Title: Bos taurus Large ribosomal subunit protein mL65 (MRPS30)

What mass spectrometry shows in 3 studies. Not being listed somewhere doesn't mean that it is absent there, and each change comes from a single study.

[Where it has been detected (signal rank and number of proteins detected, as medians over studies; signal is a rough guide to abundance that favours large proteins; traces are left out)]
- granulosa cells | #1900 of 4100 (1 study)
- kidney | #2700 of 5200 (1 study)
- myoblasts | #2600 of 4800 (1 study)